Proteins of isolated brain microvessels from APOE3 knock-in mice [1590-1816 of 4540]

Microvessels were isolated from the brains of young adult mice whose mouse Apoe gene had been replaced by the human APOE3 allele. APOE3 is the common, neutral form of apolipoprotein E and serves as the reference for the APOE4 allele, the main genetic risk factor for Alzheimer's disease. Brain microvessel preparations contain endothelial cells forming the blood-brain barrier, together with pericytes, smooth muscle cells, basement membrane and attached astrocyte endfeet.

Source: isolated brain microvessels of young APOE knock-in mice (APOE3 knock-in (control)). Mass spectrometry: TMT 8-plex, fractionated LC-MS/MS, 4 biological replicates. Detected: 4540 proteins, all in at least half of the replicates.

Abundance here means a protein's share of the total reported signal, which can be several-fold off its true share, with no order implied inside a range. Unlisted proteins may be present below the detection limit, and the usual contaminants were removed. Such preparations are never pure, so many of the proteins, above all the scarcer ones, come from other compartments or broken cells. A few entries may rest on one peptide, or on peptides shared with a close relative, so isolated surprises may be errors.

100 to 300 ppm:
- Aak1; known location: cell membrane and membrane
- Abcb10; known location: mitochondrion
- Abcd1; known location: peroxisome and mitochondrion
- Abhd16a; known location: membrane
- Acad8; known location: mitochondrion
- Acbd3
- Acp2; known location: lysosome
- Adap1
- Adh5; known location: cytoplasm
- Adk; known location: nucleus and cytoplasm
- Ago1; known location: cytoplasm and p-body
- Alg1; known location: endoplasmic reticulum
- Ampd3
- Ank3; known location: cytoplasm and cytoskeleton
- Anks1a; known location: cytoplasm and cell projection
- Ap2s1; known location: cell membrane and membrane
- App; known location: cell membrane and membrane
- Arhgef6; known location: cell projection and lamellipodium
- Arpc1b; known location: cytoplasm and cytoskeleton
- Arpc4; known location: cytoplasm and cytoskeleton
- Asrgl1; known location: cytoplasm
- Atp2a1; known location: endoplasmic reticulum and sarcoplasmic reticulum membrane
- Atp2c1
- Atp5pd; known location: mitochondrion
- Atp6v1e1; known location: apical cell membrane and cytoplasmic vesicle
- Bcat2; known location: mitochondrion
- Bcl2l1
- Bnip1; known location: endoplasmic reticulum and mitochondrion
- Borcs8; known location: lysosome
- Capns1; known location: cytoplasm and cell membrane
- Cbl; known location: cytoplasm and cell membrane
- Ccar2; known location: nucleus and cytoplasm
- Cers5
- Cetn2; known location: cytoplasm and cytoskeleton
- Clasp2
- Clic4; known location: cytoplasm and cytoskeleton
- Clpp; known location: mitochondrion
- Cmpk2; known location: mitochondrion
- Cmtr1; known location: nucleus
- Cnp; known location: membrane and melanosome
- Cnpy4; known location: secreted
- Cog4; known location: cytoplasm and cytosol
- Col11a1; known location: secreted and extracellular space
- Col1a2; known location: secreted and extracellular space
- Coro1b; known location: cytoplasm and cytoskeleton
- Cox5a; known location: mitochondrion
- Ctnnd2; known location: nucleus and cell junction
- Cttnbp2nl; known location: cell projection and lamellipodium
- Ddah2; known location: cytoplasm and mitochondrion
- Ddx17; known location: nucleus and nucleolus
- Ddx47; known location: nucleus and nucleolus
- Dlc1
- Dnajc19; known location: mitochondrion
- Dnajc7; known location: cytoplasm and nucleus
- Dnm1l; known location: cytoplasm and cytosol
- Drg1; known location: nucleus and cytoplasm
- Dtnb
- Dut; known location: nucleus
- Eci2
- Ecpas; known location: endoplasmic reticulum and endosome
- Efhd2; known location: membrane raft
- Eif3e; known location: cytoplasm and nucleus
- Eif3g; known location: cytoplasm and nucleus
- Eif3i; known location: cytoplasm
- Eif4g2
- Endod1; known location: secreted
- Eng; known location: cell membrane
- Epha2; known location: cell membrane and cell projection
- Eps8l2; known location: cytoplasm and cell projection
- Erlec1; known location: endoplasmic reticulum
- Exoc6b
- F13a1; known location: cytoplasm and secreted
- Fads2; known location: endoplasmic reticulum
- Fam162a; known location: mitochondrion
- Fam3c
- Fau; known location: nucleus and cytoplasm
- Filip1; known location: cytoplasm and cytoskeleton
- Fmo2; known location: microsome membrane and endoplasmic reticulum
- Fnbp1; known location: cytoplasm and cytoskeleton
- G3bp2; known location: cytoplasm and stress granule
- Gc; known location: secreted
- Gcc2; known location: cytoplasm and Golgi
- Get3; known location: cytoplasm and endoplasmic reticulum
- Gimap8; known location: endoplasmic reticulum and Golgi
- Gng11; known location: cell membrane
- Gnpda2; known location: cytoplasm
- Gns; known location: lysosome
- Gpc1; known location: cell membrane and endosome
- Gpc6
- Gps1; known location: cytoplasm and nucleus
- Grpel1; known location: mitochondrion
- Gspt1
- Gtf3c3
- Heg1; known location: cell membrane and cell junction
- Helz; known location: nucleus
- Hexa; known location: lysosome
- Hmgcl; known location: mitochondrion and peroxisome
- Hnrnpa0; known location: nucleus
- Hsd17b7; known location: endoplasmic reticulum
- Ifi35; known location: cytoplasm and nucleus
- Ilf2; known location: nucleus and nucleolus
- Impdh2; known location: cytoplasm and nucleus
- Inpp5f; known location: membrane and clathrin-coated pit
- Isy1; known location: nucleus
- Itm2a; known location: membrane
- Jam2; known location: cell membrane and cell junction
- Kcnab2; known location: cytoplasm and membrane
- Lama3; known location: secreted and extracellular space
- Larp1; known location: cytoplasm and cytoplasmic granule
- Ldhb; known location: cytoplasm and mitochondrion
- Lemd2; known location: nucleus and cytoplasm
- Lrrc8a; known location: cell membrane and lysosome
- Ltbp4; known location: secreted and extracellular space
- Luc7l3; known location: nucleus
- Man2a1; known location: Golgi
- Manba; known location: lysosome
- Mapre2; known location: cytoplasm and cytoskeleton
- Mars1; known location: cytoplasm and cytosol
- Mat2a
- Mccc1; known location: mitochondrion
- Mfn1; known location: mitochondrion
- Micos13; known location: mitochondrion
- Mindy1
- Mmut; known location: mitochondrion and cytoplasm
- Mrpl16; known location: mitochondrion
- Mrtfb; known location: nucleus
- Mtap; known location: cytoplasm and nucleus
- Mthfd1l; known location: mitochondrion
- Mtpap; known location: cytoplasm and mitochondrion
- Myorg; known location: nucleus and endoplasmic reticulum
- Napb; known location: membrane
- Ncbp2; known location: nucleus and cytoplasm
- Ncln; known location: endoplasmic reticulum
- Ndufa12; known location: mitochondrion
- Ndufb2; known location: mitochondrion
- Ndufb5; known location: mitochondrion
- Ndufb6; known location: mitochondrion
- Ndufv2; known location: mitochondrion
- Nectin2; known location: cell membrane
- Nedd8; known location: nucleus
- Nme3; known location: mitochondrion and cytoplasm
- Nop2
- Npepps; known location: cytoplasm and cytosol
- Nup155; known location: nucleus and nuclear pore complex
- Nup88; known location: nucleus and nuclear pore complex
- Ogt; known location: cytoplasm and nucleus
- Osbpl9; known location: late endosome membrane and Golgi
- Pacsin1; known location: cytoplasm and cell projection
- Pde8a
- Pgd; known location: cytoplasm
- Pip4k2a; known location: cell membrane and nucleus
- Pitpna
- Poglut3; known location: endoplasmic reticulum
- Ppp2r5a; known location: cytoplasm and nucleus
- Prdx6
- Prkaca; known location: cytoplasm and cell membrane
- Prkag1
- Prkra; known location: cytoplasm and perinuclear region
- Prmt1
- Psap
- Psmb4; known location: cytoplasm and nucleus
- Psmd12
- Psme1
- Ptp4a1; known location: cell membrane and early endosome
- Qars1; known location: cytoplasm and cytosol
- Ranbp10; known location: cytoplasm and nucleus
- Ranbp3; known location: cytoplasm and nucleus
- Rap1gds1; known location: cytoplasm and cytosol
- Rbck1
- Rbm8a; known location: nucleus and cytoplasm
- Rbms2
- Rbmx; known location: nucleus
- Rnh1; known location: cytoplasm and nucleus
- Rpl23; known location: cytoplasm
- Rpl38; known location: cytoplasm
- Rrp7a; known location: nucleus and nucleolus
- RTRAF; known location: nucleus and cytoplasm
- Rufy3; known location: cytoplasm and endomembrane system
- S100a10
- Sart3; known location: nucleus and nucleoplasm
- Scarb2; known location: lysosome
- Scyl2; known location: cytoplasmic vesicle and clathrin-coated vesicle
- Sec16a; known location: endoplasmic reticulum and Golgi
- Sec61b; known location: endoplasmic reticulum
- Sec63; known location: endoplasmic reticulum
- Secisbp2l
- Shoc2; known location: cytoplasm and nucleus
- Slc13a3; known location: cell membrane
- Slc38a10; known location: membrane
- Slc6a20a
- Smarca4; known location: nucleus
- Smarcd2; known location: nucleus
- Snx27; known location: early endosome membrane and cytoplasm
- Sod1; known location: cytoplasm and nucleus
- Spg7; known location: mitochondrion
- Spryd4
- Stag2; known location: nucleus and chromosome
- Stmn1; known location: cytoplasm and cytoskeleton
- Strap; known location: cytoplasm and nucleus
- Stx16; known location: Golgi
- Susd2; known location: cell membrane
- Synj1; known location: cytoplasm and perinuclear region
- Tbc1d17; known location: cytoplasmic vesicle and autophagosome
- Tbl1xr1; known location: nucleus
- Tcirg1
- Thbs1; known location: secreted and cell surface
- Thoc1; known location: nucleus and nucleoplasm
- Thoc7; known location: cytoplasm and nucleus
- Tmed9; known location: endoplasmic reticulum and Golgi
- Tmx1; known location: endoplasmic reticulum and mitochondrion
- Tmx2; known location: endoplasmic reticulum and mitochondrion
- Tor1aip1; known location: nucleus
- Tpp1; known location: lysosome and melanosome
- Trir
- Txndc5; known location: endoplasmic reticulum
- Ube2r2
- Vasp; known location: cytoplasm and cytoskeleton
- Vcam1; known location: cell membrane and secreted
- Vta1; known location: cytoplasm and endosome membrane
- Washc2; known location: early endosome membrane and cell membrane
- Wtap
- Ybx1; known location: cytoplasm and nucleus
- Ythdc1; known location: nucleus
- Zcchc8; known location: nucleus and nucleoplasm
- Zfr; known location: nucleus and cytoplasm
- Zmynd11
- Zyx; known location: cytoplasm and cytoskeleton